Protein abundance in human HCCLM3 hepatocellular carcinoma cells transfected with control siRNA (1 to 527 of 5276)

HCCLM3 (LM3) is a human hepatocellular carcinoma cell line with high metastatic potential. These cells received a non-targeting control siRNA, serving as the baseline for a study of the nuclear long noncoding RNA MALAT1. Whole-cell lysates were digested with trypsin, fractionated at high pH and analysed by label-free LC-MS/MS.

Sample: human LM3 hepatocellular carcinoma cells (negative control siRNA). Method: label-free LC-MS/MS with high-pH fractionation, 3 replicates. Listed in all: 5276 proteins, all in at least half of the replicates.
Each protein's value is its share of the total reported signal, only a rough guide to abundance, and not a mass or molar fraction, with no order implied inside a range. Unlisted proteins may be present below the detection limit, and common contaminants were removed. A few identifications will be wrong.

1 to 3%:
ACTB
ALDOA
EEF1A1/EEF1A1P5
FLNA
GAPDH
HSP90AB1
PGK1
PKM

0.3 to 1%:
ACTN4
ANXA2/ANXA2P2
ATP5F1B
BASP1
CCT2
CFL1
CLTC
CPS1
EEF2
ENO1
FASN
FLNB
GPI
GSTP1
H2BC13/H2BC14/H2BC15/…
H4C1
HNRNPA1/HNRNPA1L2
HNRNPA2B1
HSP90AA1
HSPA1B/HSPA1A
HSPA5
HSPA8
HSPD1
IQGAP1
LDHA
LDHB
LMNA
NPM1
PLEC
PPIA
PRDX1
TKT
TUBA1B
TUBA1C
TUBB4B
VIM

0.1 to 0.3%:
ACSL3
ACTG2/ACTA2
AHNAK
AKR1C3
ALPG
ANXA1
ANXA5
ARF1/ARF3
ASS1
ATP5F1A
CACYBP
CALM3/CALM2/CALM1
CALR
CANX
CAPZA1
CCT3
CCT4
CCT5
CCT6A
CCT7
CCT8
COPA
CSE1L
DBI
DHX9
DYNC1H1
EEF1A2
EEF1G
EIF4A1
EIF5A/EIF5AL1
EPPK1
EPRS1
FH
FSCN1
G6PD
GDI2
H2AC14/H2AC12/H2AJ/…
HINT1
HNRNPC
HNRNPH1
HNRNPK
HNRNPL
HNRNPM
HNRNPU
HSD17B10
HSP90B1
HSPA4
HSPA9
HSPE1
HSPH1
ISG15
KPNB1
KRT18
KRT7
KRT8
LGALS1
LRPPRC
LRRC59
MATR3
MDH1
MDH2
MIF
MSN
MTHFD1
MYH9
NCL
NME1
NME2
NONO
P4HB
PA2G4
PABPC1/PABPC3
PARP1
PCBP1
PCBP2
PDIA3
PEBP1
PFKP
PFN1
PGAM1
PGD
PLS3
PPA1
PPIB
PRDX2
PRDX4
PRDX6
PRKCSH
PRKDC
PRPF19
PSMA5
PTBP1
PTMA
RACK1
RAN
RBBP7
RBMX
RPL23
RPL4
RPLP0/RPLP0P6
RPLP1
RPLP2
RPN1
RPS12
RPS3
RPS4X
RPSA
RTN4
S100A11
S100A4
SERBP1
SERPINH1
SFPQ
SLC25A6
SLC3A2
SNRNP200
SOD1
SPTAN1
SPTBN1
STIP1
SUB1
TAGLN2
TARS1
TCP1
TFRC
TMSB10
TPI1
TRIM28
TUBB
TUBB8
TUFM
TXNRD1
UBA1
UGDH
VCL
VCP
VDAC1
WDR1
XPO1
XRCC6
YWHAE
YWHAZ

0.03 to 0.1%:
AAAS
AARS1
ABCE1
ACADVL
ACAT2
ACLY
ACOT7
ACTN1
ACTR2
ACTR3
ADAR
ADSS2
AHCY
AHSA1
AIMP1
AK2
AKR1A1
AKR1B1
ALDH18A1
ALDH7A1
ALDOC
ALPP
ANP32A
AP2A1
AP2B1
APEX1
ARPC1B
ATIC
ATP1A1
ATP2A2
BANF1
BCLAF1
BLVRB
BRIX1
BSG
BTF3
BUB3
C1QBP
CAD
CALU
CAND1
CAP1
CAPG
CAPN2
CAPRIN1
CAPZA2
CAPZB
CAST
CDA
CDK1
CHD4
CHORDC1
CKAP4
CKB
CNBP
COPB1
COPB2
COPG1
CRIP1
CSRP1
CSTB
CTH
CTPS1
CYCS
DDB1
DDT/DDTL
DDX1
DDX17
DDX21
DDX39B
DDX5
DHX15
DNAJA1
DPYSL2
DSG2
DSP
DSTN
EBP
EEF1B2
EEF1D
EFTUD2
EIF2S1
EIF2S3/EIF2S3B
EIF3A
EIF3B
EIF3I
EIF3M
EIF4A3
EIF4G1
EIF5B
EIF6
ERGIC1
ERH
ERO1A
ETF1
ETFA
EZR
FABP5
FBL
FDPS
FEN1
FKBP3
FKBP4
FOLR1
FUBP1
FUS
G3BP1
GALNT2
GANAB
GARS1
GART
GCN1
GLO1
GMPS
GOT1
GOT2
H1-2
H3C1/H3-4
HADH
HADHA
HDGF
HLA-A
HMGB1/HMGB1P1
HMGCS1
HNRNPA0
HNRNPA3
HNRNPD
HNRNPDL
HNRNPF
HNRNPH3
HNRNPR
HSD17B4
HSP90AB2P
HSPB1
HUWE1
HYOU1
IARS1
IARS2
IDH1
IFITM3
ILF2
ILF3
IMMT
IMPDH2
IPO7
ITGB1
JPT1
JUP
KARS1
KHSRP
KIF5B
KPNA2
KTN1
KYNU
LARP1
LMAN1
LMNB1
LTA4H
MACROH2A1
MAP4
MARS1
MAT2A
MCM2
MCM3
MCM4
MCM5
MCM6
MCM7
MSH6
MTCH2
MTPN
MVP
MYBBP1A
MYL6
MYO1E
MYOF
NACA
NAP1L1
NAP1L4
NAPRT
NASP
NDUFS1
NIBAN2
NNT
NOP58
NPEPPS
NSUN2
NUDC
NUMA1
NUP155
NUTF2
OAS3
OGDH
OLA1
OXCT1
PAICS
PALLD
PARK7
PC
PDCD6IP
PDHA1
PDHB
PDIA4
PDIA6
PFDN2
PFKL
PFKM
PHB1
PLA2G4A
PLIN3
PNP
PPP1CA
PPP2CB
PPP2R1A
PRDX3
PRDX5
PRPF8
PSAT1
PSMA1
PSMA4
PSMA6
PSMA7
PSMC3
PSMC5
PSMD1
PSMD11
PSMD2
PSMD5
PSME1
PTGES3
QARS1
RAB14
RAB1B
RAB7A
RANBP1
RANBP2
RARS1
RBBP4
RBM39
RCC2
RCN1
RHOA
RNH1
RNPEP
RPL10A
RPL11
RPL12
RPL13
RPL17
RPL18
RPL23A
RPL3
RPL30
RPL5
RPL6
RPL7
RPL7A
RPL8
RPN2
RPS11
RPS13
RPS14
RPS18
RPS19
RPS2
RPS20
RPS27A/UBB/UBC
RPS3A
RPS5
RPS6
RPS8
RPS9
RRBP1
RRM1
RSL1D1
RUVBL1
RUVBL2
S100A10
S100A6
SAR1A
SARS1
SDHA
SEC13
SEPTIN2
SET
SF1
SF3B1
SF3B2
SF3B3
SFN
SHMT2
SLC25A5
SMS
SND1
SPCS2
SQSTM1
SRM
SRP14
SRRM2
SRSF1
SRSF7
SSB
ST13/ST13P4/ST13P5
STAT1
STRAP
SYNCRIP
TALDO1
THRAP3
TLN1
TMPO
TMSB4X
TNPO1
TPM3
TPM4
TPR
TRAP1
TRIM25
TRIP13
TSN
TUBB2A/TUBB2B
TXN
TXNDC5
U2AF1/U2AF1L4
U2AF2
UBAP2L
UBE2I
UBE2L3
UBE2N/UBE2NL
UBQLN1
UBR4
UGGT1
UQCRC1
UQCRC2
VARS1
VDAC2
VPS35
XRCC5
YARS1
YBX1
YWHAB
YWHAQ

Glycolytic enzymes (GAPDH, PKM, ALDOA, PGK1, ENO1, LDHA), cytoskeletal proteins and chaperones dominate the top of the list, as expected for a fast-growing cultured line. The urea-cycle enzymes carbamoyl-phosphate synthase 1 and argininosuccinate synthase rank highly, reflecting the cells' hepatocyte origin.